== PPID, Peptidyl-prolyl cis-trans isomerase D, Homo sapiens (entries 1 to 293 of 881) ==

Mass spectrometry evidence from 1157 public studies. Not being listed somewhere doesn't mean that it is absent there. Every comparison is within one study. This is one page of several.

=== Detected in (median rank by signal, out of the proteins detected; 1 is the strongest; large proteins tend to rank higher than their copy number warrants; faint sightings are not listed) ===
3D bone model — no. 100 of 3300 (1 study)
MDA-MB-231-LM2 cells — no. 280 of 5600 (1 study)
Mast97 cells — no. 380 of 8700 (1 study)
cultured breast cell line — no. 360 of 6900 (1 study)
MAST109 cells — no. 420 of 8700 (1 study)
GSC456 glioblastoma stem cells — no. 410 of 7000 (1 study)
iPSC-derived neuronal cells — no. 430 of 7600 (1 study)
KM12L4a cells — no. 370 of 5600 (1 study)
CHME3 cells — no. 310 of 3800 (1 study)
cancer cell lines — no. 460 of 6900 (2 studies, 350 to 570)
KCNR cells — no. 540 of 8700 (1 study)
tumor interstitial fluid — no. 280 of 2200 (1 study)
293T cells (Homo sapiens with Severe acute respiratory syndrome coronavirus 2) — no. 510 of 7600 (1 study)
lymphoma cell lines — no. 580 of 9100 (1 study)
GP2d cells — no. 480 of 6200 (1 study)
mammary epithelial and breast cancer cell lines — no. 420 of 4300 (1 study)
giant cell tumor of bone cells — no. 540 of 7000 (1 study)
renal proximal tubular epithelial cells (Homo sapiens with BK polyomavirus) — no. 560 of 7500 (1 study)
embryoid bodies — no. 560 of 7200 (1 study)
RC-K8 cells — no. 590 of 7800 (1 study)
Flp-In 293 cells — no. 580 of 7700 (1 study)
renal proximal tubular epithelial cells — no. 580 of 7500 (1 study)
osteosarcoma cells — no. 580 of 7100 (1 study)
LM2 cells — no. 600 of 7400 (1 study)
1321N1 cells — no. 730 of 11000 (1 study)
testis — no. 530 of 5700 (1 study)
KM12SM cells — no. 590 of 6700 (1 study)
SW620 cells — no. 600 of 6500 (5 studies, 560 to 960)
NBL-S cells — no. 470 of 3900 (1 study)
RKO cells — no. 560 of 5200 (9 studies, middle half 440 to 610)
ovarian clear cell carcinoma cells — no. 610 of 6100 (1 study)
OV81.2 cells — no. 670 of 7200 (1 study)
LNCaP AI cells — no. 660 of 6700 (1 study)
NLF cells — no. 480 of 3600 (1 study)
LS180 cells — no. 850 of 11000 (1 study)
iPSC-derived midbrain progenitor cells — no. 670 of 6700 (1 study)
MEL202 R625G-DEG cells — no. 740 of 7900 (1 study)
HEK293 Flp-In cells — no. 760 of 8400 (1 study)
KMS-34 cells — no. 570 of 4700 (1 study)
HCCLM3 cells — no. 640 of 5800 (1 study)
stem cell-derived islets — no. 580 of 4700 (1 study)
SNU-C5 cells — no. 770 of 8000 (1 study)
SNU-C5 cells (Homo sapiens with Escherichia coli) — no. 820 of 9100 (1 study)
NALM-6 cells — no. 780 of 8100 (1 study)
Huh7 cells (Homo sapiens with SARS coronavirus) — no. 700 of 6500 (1 study)
U1 cells (Homo sapiens with Human immunodeficiency virus 1) — no. 700 of 6400 (1 study)
OCI-Ly1 cells — no. 790 of 7900 (1 study)
RPMI-8226 cells — no. 700 of 6200 (2 studies, 650 to 750)
Kasumi-1 cells — no. 600 of 4500 (3 studies, 330 to 990)
HAP1 cells — no. 750 of 7000 (12 studies, middle half 600 to 1000)
Huh7 cells (Homo sapiens with Severe acute respiratory syndrome coronavirus 2) — no. 700 of 5900 (2 studies, 360 to 1000)
fibroblasts (Homo sapiens with human cytomegalovirus) — no. 740 of 6600 (1 study)
MOLT-4 cells — no. 690 of 5600 (2 studies, 670 to 720)
kidney tubular epithelial cells — no. 890 of 9200 (1 study)
HCT116 cells — no. 680 of 5100 (34 studies, middle half 570 to 850)
A549 cells (Homo sapiens with Simian adenovirus Y25 with Severe acute respiratory syndrome coronavirus 2) — no. 770 of 6400 (1 study)
foreskin fibroblasts — no. 830 of 7200 (1 study)
HCT-15 cells — no. 750 of 5900 (2 studies, 700 to 800)
JeKo-1 cells — no. 730 of 5500 (1 study)
SK-MEL-147 cells — no. 880 of 8000 (1 study)
SH-SY5Y cells — no. 840 of 7100 (15 studies, middle half 570 to 1300)
bone marrow mesenchymal stem cells — no. 830 of 7100 (1 study)
DLD-1 cells — no. 620 of 3800 (9 studies, middle half 580 to 960)
THP-1 macrophages (Homo sapiens with Vaccinia virus) — no. 850 of 7200 (1 study)
OECM-1 cells — no. 820 of 6700 (1 study)
Huh7 cells (Homo sapiens with MERS coronavirus) — no. 830 of 6900 (1 study)
PL-21 cells — no. 770 of 5700 (1 study)
LS1034 cells — no. 900 of 7900 (1 study)
RS4;11 cells — no. 780 of 5800 (1 study)
SKM-1 cells — no. 810 of 6000 (1 study)
K562 cells — no. 830 of 5900 (23 studies, middle half 520 to 930)
HLE-B3 cells — no. 740 of 4600 (1 study)
HFFF-TERT fibroblasts — no. 910 of 6900 (2 studies, 790 to 1000)
SW480 cells — no. 890 of 6500 (9 studies, middle half 520 to 970)
HFFF-TERT fibroblasts (Homo sapiens with Vaccinia virus) — no. 930 of 6900 (2 studies, 850 to 1000)
A549-hACE2 cells (Homo sapiens with Severe acute respiratory syndrome coronavirus 2) — no. 920 of 6700 (1 study)
A549-hACE2 cells — no. 920 of 6700 (1 study)
iPSC-derived cardiac cells — no. 940 of 6800 (1 study)
CD4+ CAR-T cells — no. 820 of 5100 (1 study)
mesangial cells — no. 950 of 6800 (1 study)
NIH:OVCAR-3 cells — no. 800 of 4900 (1 study)
SIG-M5 cells — no. 880 of 5800 (1 study)
trophectoderm-like cells — no. 1100 of 8600 (1 study)
BT-20 cells — no. 900 of 6000 (2 studies, 620 to 1200)
HFFF-TERT fibroblasts (Homo sapiens with human cytomegalovirus) — no. 880 of 5800 (1 study)
OCI-AML2 cells — no. 840 of 5200 (2 studies, 680 to 1000)
neural progenitor cells — no. 890 of 5700 (5 studies, 700 to 1600)
cervical squamous cell carcinoma cells — no. 940 of 6300 (1 study)
A673 cells — no. 910 of 5900 (2 studies, 860 to 960)
A2780 cells — no. 930 of 6100 (4 studies, 520 to 970)
iPSC-derived neural cells — no. 1100 of 8300 (1 study)
SW1990 cells — no. 1000 of 7000 (1 study)
OVCAR-3 cells — no. 1000 of 7300 (3 studies, 800 to 2400)
EOL-1 cells — no. 920 of 5900 (1 study)
SK-MEL-2 cells — no. 980 of 6600 (1 study)
neuroblastoma cells — no. 480 of 1600 (3 studies, 280 to 1200)
LUHMES cells — no. 830 of 4700 (2 studies, 820 to 840)
CD34+ hematopoietic stem/progenitor cells — no. 1000 of 7000 (1 study)
Ewing sarcoma xenograft tumors (Homo sapiens with Mus musculus) — no. 910 of 5600 (1 study)
Jurkat cells — no. 920 of 5600 (19 studies, middle half 600 to 1200)
SK-N-SH cells (Homo sapiens with Severe acute respiratory syndrome coronavirus 2) — no. 840 of 4600 (1 study)
HFFF2 cells (Homo sapiens with Human betaherpesvirus 5) — no. 1000 of 6800 (1 study)
Ramos cells — no. 920 of 5500 (4 studies, 720 to 1100)
CD4+ T cells — no. 1100 of 7700 (3 studies, 930 to 3100)
melanoma — no. 1100 of 7400 (2 studies, 750 to 1400)
NB1 cells — no. 1100 of 8300 (2 studies, 920 to 1400)
SCaBER cells — no. 920 of 5400 (1 study)
activated CD4+ T cells — no. 740 of 3400 (1 study)
BT-474 cells — no. 960 of 5800 (4 studies, 560 to 1300)
stem cell-derived cerebral organoids — no. 940 of 5600 (1 study)
SW1463 cells — no. 1200 of 8600 (1 study)
RD cells (Homo sapiens with Enterovirus A71) — no. 640 of 2600 (1 study)
MCF7 and T47D cells — no. 1100 of 7400 (1 study)
A431/CCKBR cells — no. 760 of 3500 (1 study)
lymphoblastoid cells — no. 770 of 3600 (2 studies, 750 to 790)
A549-ACE2 cells (Homo sapiens with Severe acute respiratory syndrome coronavirus 2) — no. 970 of 5700 (3 studies, 830 to 1700)
SeAx cells — no. 760 of 3500 (1 study)
leukemic stem/progenitor cells — no. 1100 of 7800 (1 study)
Calu-3 cells (Homo sapiens with Severe acute respiratory syndrome coronavirus 2) — no. 1100 of 7400 (4 studies, 730 to 1600)
cultured cancer cells — no. 1200 of 8300 (1 study)
T-ALL cells — no. 900 of 4800 (2 studies, 700 to 1100)
A549-ACE2 cells — no. 980 of 5700 (3 studies, 830 to 1800)
HaCaT cells (Homo sapiens with Human alphaherpesvirus 1) — no. 1000 of 5800 (1 study)
urothelial cells — no. 1100 of 7500 (1 study)
neural stem cells — no. 1200 of 8400 (2 studies)
telencephalic organoids — no. 1000 of 5900 (1 study)
MM.1S cells — no. 990 of 5600 (8 studies, middle half 960 to 1200)
induced pluripotent stem cells — no. 1100 of 7200 (19 studies, middle half 900 to 1600)
OCI-AML5 cells — no. 1000 of 5900 (1 study)
colon cancer cells — no. 1000 of 6100 (1 study)
urothelial cells (Homo sapiens with BK polyomavirus) — no. 1200 of 7500 (1 study)
pancreatic β-like cell spheroids — no. 650 of 2400 (1 study)
IGROV1 cells — no. 970 of 5200 (1 study)
bronchoalveolar lavage fluid — no. 580 of 1800 (1 study)
Ewing sarcoma cells — no. 1200 of 7300 (1 study)
MM6 cells — no. 1000 of 5900 (1 study)
MNT-1 cells — no. 1000 of 5800 (2 studies, 980 to 1100)
DAOY cells — no. 1100 of 5900 (2 studies, 800 to 1300)
1BR3-hTERT cells — no. 1200 of 7400 (1 study)
SaOS-2 cells — no. 1000 of 5400 (2 studies, 820 to 1200)
CD4+CCR6+ T cells — no. 970 of 5000 (1 study)
KM12C cells — no. 1100 of 6800 (1 study)
ME-1 cells — no. 1100 of 5800 (1 study)
naive pluripotent stem cells — no. 920 of 4300 (1 study)
NCI-H1650 cells — no. 810 of 3300 (1 study)
JJN-3 cells — no. 1300 of 8400 (1 study)
myotubes — no. 980 of 4800 (1 study)
Mono-Mac-6 cells — no. 1100 of 6000 (1 study)
QBI-293 cells — no. 1200 of 7000 (1 study)
MV4-11 cells — no. 1100 of 6300 (6 studies, 1000 to 1700)
SD-1 cells — no. 1100 of 5700 (1 study)
pericytes (Homo sapiens with Severe acute respiratory syndrome coronavirus 2) — no. 1200 of 6500 (1 study)
HL-60 cells — no. 1100 of 5500 (4 studies, 650 to 1200)
mobilized peripheral blood CD34+ cells — no. 1300 of 8300 (1 study)
OKF6/TERT1 cells — no. 930 of 4100 (1 study)
A375 cells — no. 1100 of 5800 (13 studies, middle half 780 to 1200)
IMR-32 cells — no. 820 of 3200 (1 study)
MOLM-13 cells — no. 1300 of 7600 (2 studies, 1200 to 1300)
HFFF-TERT fibroblasts (Homo sapiens with Human betaherpesvirus 5) — no. 1200 of 7000 (2 studies, 1100 to 1400)
hESC-derived organoids — no. 1200 of 7200 (1 study)
SET-2 cells — no. 1100 of 5900 (1 study)
RD cells — no. 1300 of 7700 (2 studies)
293T cells — no. 1100 of 5400 (2 studies, 510 to 1600)
OCI cells — no. 790 of 2900 (1 study)
HepG2 cells — no. 1200 of 6000 (20 studies, middle half 770 to 1400)
C-33 A cells — no. 550 of 1400 (1 study)
A431 cells — no. 1200 of 6200 (4 studies, 1000 to 1300)
H1792 cells — no. 810 of 2900 (1 study)
LS174T cells — no. 1000 of 4700 (2 studies, 960 to 1100)
HEK293T cells — no. 1100 of 5300 (45 studies, middle half 900 to 1600)
NCI-H660 cells — no. 1500 of 9500 (1 study)
Huh7 cells — no. 1300 of 7300 (10 studies, middle half 1100 to 1500)
Calu-3 cells — no. 1300 of 7400 (2 studies)
A549 cells — no. 1200 of 6200 (29 studies, middle half 980 to 1400)
NCI-H1975 cells — no. 1400 of 7900 (1 study)
SUM159PT cells — no. 1100 of 5600 (5 studies, 430 to 1400)
LNCaP-abl cells — no. 660 of 1900 (1 study)
MD55A3 cells — no. 1400 of 7700 (1 study)
PSN1 cells — no. 1500 of 8900 (1 study)
NCI-H292 cells — no. 1200 of 6000 (1 study)
MIA PaCa-2 cells — no. 1100 of 5200 (11 studies, middle half 920 to 1200)
SK-MEL-28 cells — no. 1600 of 11000 (1 study)
pericytes (Homo sapiens with Human immunodeficiency virus 1 with Severe acute respiratory syndrome coronavirus 2) — no. 1200 of 6500 (1 study)
HMy2.C1R cells — no. 1400 of 7700 (1 study)
BLM cells — no. 1400 of 7700 (1 study)
induced regulatory T cells — no. 920 of 3500 (1 study)
A375R cells — no. 1200 of 5600 (1 study)
92-1 cells — no. 850 of 2900 (1 study)
SEM cells — no. 1400 of 8100 (1 study)
luminal progenitor cells — no. 1200 of 5800 (1 study)
A549 cells (Homo sapiens with Severe acute respiratory syndrome coronavirus 2) — no. 1100 of 4500 (3 studies, 920 to 1600)
osteoblasts — no. 1300 of 7100 (1 study)
HT-1080 cells — no. 1100 of 5000 (5 studies, 800 to 1400)
pluripotent stem cells — no. 1200 of 5600 (1 study)
HPNE cells — no. 1100 of 4900 (1 study)
SW480 and SW620 cells — no. 950 of 3700 (1 study)
iPSC-derived cardiomyocyte differentiation culture — no. 1000 of 4400 (1 study)
T cells — no. 980 of 3900 (6 studies, 370 to 1400)
mammary xenograft tumor (Homo sapiens with Mus musculus) — no. 1400 of 8100 (1 study)
ML-2 cells — no. 1200 of 5800 (1 study)
OVCAR-8 cells — no. 1300 of 6300 (2 studies, 1200 to 1300)
Caco-2 cells (Homo sapiens with Severe acute respiratory syndrome coronavirus 2) — no. 1100 of 5100 (4 studies, 700 to 1500)
air-liquid interface bronchial epithelial cultures (Homo sapiens with Rhinovirus C) — no. 700 of 1900 (1 study)
iPSC-derived myoblasts — no. 1200 of 5700 (1 study)
U2OS cells — no. 1100 of 5000 (19 studies, middle half 770 to 1500)
EBC-1 cells — no. 1100 of 5000 (2 studies, 850 to 1400)
LP-1 cells — no. 1500 of 8100 (1 study)
kidney organoids — no. 950 of 3500 (1 study)
UM-UC-3 cells — no. 1000 of 4100 (2 studies, 780 to 1300)
NT2-D1 cells — no. 1100 of 4800 (1 study)
iPSC-derived microglia — no. 1300 of 6700 (2 studies, 720 to 2000)
SK-N-BE(2) cells — no. 1300 of 6600 (2 studies, 1300 to 1400)
NB4 cells — no. 1200 of 4900 (2 studies, 1100 to 1200)
MCF10A cells — no. 1100 of 4500 (10 studies, middle half 830 to 1600)
cerebral organoids — no. 1300 of 5700 (8 studies, middle half 1100 to 1500)
induced neurons — no. 1400 of 6700 (4 studies, 560 to 1600)
hematopoietic stem cells — no. 980 of 3500 (1 study)
imBMEP-A cells — no. 980 of 3500 (1 study)
PLB-985 cells — no. 1300 of 5900 (1 study)
prostate cancer cells — no. 1400 of 7100 (3 studies, 1300 to 4300)
OPM-2 cells — no. 1500 of 8100 (1 study)
gastric cancer cell lines — no. 1400 of 7500 (1 study)
ERα-CALUX cells — no. 1200 of 4700 (1 study)
AML cells — no. 1300 of 6000 (3 studies, 630 to 3600)
iPSC-derived astrocytes (Homo sapiens with JC polyomavirus) — no. 1500 of 7600 (1 study)
ARPE-19 cells — no. 1400 of 6600 (2 studies, 1200 to 1500)
fibroblasts (Homo sapiens with Murine respirovirus) — no. 1500 of 7300 (1 study)
HEL92.1.7 cells — no. 1300 of 5800 (1 study)
iPS cells — no. 980 of 3400 (5 studies, 920 to 1000)
low-grade serous ovarian carcinoma cell lines — no. 1300 of 5500 (1 study)
HK-2 cells (Homo sapiens with Severe acute respiratory syndrome coronavirus 2) — no. 1100 of 4300 (1 study)
midbrain organoids — no. 1100 of 4400 (2 studies, 830 to 1400)
OCI-AML3 cells — no. 1100 of 4300 (3 studies, 940 to 1800)
MDA-MB-231 cells — no. 1200 of 4700 (34 studies, middle half 820 to 1600)
NCI-H1568 cells — no. 1500 of 7200 (1 study)
PC-3 cells — no. 1300 of 5800 (10 studies, middle half 1000 to 1700)
SK-N-BE(2) cells (Homo sapiens with Human alphaherpesvirus 3) — no. 1300 of 5600 (1 study)
VL-17A cells — no. 1300 of 6100 (1 study)
mesenchymal stem cells — no. 1400 of 6900 (2 studies, 1200 to 1600)
ES-2 cells — no. 1200 of 4800 (1 study)
BEAS-2B cells — no. 1200 of 5100 (2 studies, 1100 to 1400)
K029A cells — no. 1400 of 6600 (1 study)
synovial membrane — no. 1500 of 7000 (1 study)
substantia nigra — no. 1300 of 5200 (1 study)
143B cells — no. 1200 of 4500 (1 study)
OSU-CLL cells — no. 510 of 840 (1 study)
THP-1 cells — no. 1300 of 5100 (15 studies, middle half 930 to 1400)
colorectal cancer organoids — no. 1400 of 6300 (2 studies, 290 to 2500)
CD8+ T cells — no. 950 of 2900 (1 study)
H1299 cells — no. 1500 of 7300 (3 studies, 860 to 1700)
HD-MB03 cells — no. 1200 of 4300 (2 studies, 910 to 1400)
U937 cells — no. 1300 of 5400 (6 studies, 460 to 1900)
HaCaT cells — no. 1400 of 5800 (5 studies, 1000 to 1800)
H460 cells — no. 1200 of 4800 (2 studies, 910 to 1600)
pancreatic duct-like organoids — no. 1300 of 5200 (2 studies, 960 to 1600)
ChiPS4 cells — no. 1100 of 3900 (1 study)
cancer-associated fibroblasts — no. 1500 of 6700 (2 studies, 1400 to 1600)
MDA-MB-468 cells — no. 1400 of 6200 (4 studies, 580 to 1700)
OVSAHO cells — no. 1300 of 5000 (1 study)
BeWo b30 cells — no. 1100 of 4000 (1 study)
CD8+ CAR-T cells — no. 1400 of 6400 (1 study)
prefrontal cortex — no. 1700 of 8500 (1 study)
H4 neuroglioma cells — no. 1100 of 3500 (1 study)
nasal epithelium ALI culture — no. 1200 of 4300 (1 study)
HT-29 cells — no. 1600 of 7500 (5 studies, 1200 to 1800)
LPS141 cells — no. 1500 of 6600 (1 study)
Expi293F cells — no. 1100 of 3400 (1 study)
breast cell lines — no. 890 of 2300 (1 study)
KM12 cells — no. 1400 of 5500 (2 studies, 560 to 2200)
lung adenocarcinoma cells — no. 1600 of 7100 (2 studies, 880 to 2200)
UT-7 cells — no. 1400 of 5900 (1 study)
pancreatic cancer cell lines — no. 1100 of 3500 (1 study)
MO3.13 cells — no. 1000 of 3200 (1 study)
TEX cells — no. 1500 of 6800 (1 study)
HEK293 cells — no. 1400 of 5500 (51 studies, middle half 1000 to 1800)
Panc 10.05 cells — no. 1400 of 5500 (1 study)
LNCaP cells — no. 1500 of 6100 (6 studies, 1200 to 3200)
OE33 cells — no. 1300 of 4600 (2 studies, 1100 to 1400)
embryonic stem cells — no. 1600 of 7200 (5 studies, 920 to 2300)
MKN cells — no. 880 of 2200 (1 study)
TIG-3 cells — no. 1500 of 6700 (1 study)
retinal pigment epithelium — no. 1600 of 7100 (1 study)
pluripotent stem cell-derived neurons — no. 1200 of 4100 (1 study)
nasal mucosa — no. 1200 of 4000 (1 study)
SW48 cells — no. 1100 of 3400 (1 study)
SKOV3-IP1 cells — no. 1500 of 6300 (1 study)
AGS cells — no. 1400 of 5300 (3 studies, 990 to 1700)
trophoblast stem cells — no. 1400 of 5200 (2 studies, 1300 to 1400)
AC16 cells (Homo sapiens with Severe acute respiratory syndrome coronavirus 2) — no. 1300 of 4400 (1 study)
MelJuSo cells — no. 1300 of 5000 (2 studies, 970 to 1700)
SK-MEL-239 cells — no. 1300 of 4700 (1 study)
AMO-1 cells — no. 1200 of 3900 (2 studies, 950 to 1400)
nasal epithelium ALI culture (Homo sapiens with Severe acute respiratory syndrome coronavirus 2) — no. 1300 of 4300 (1 study)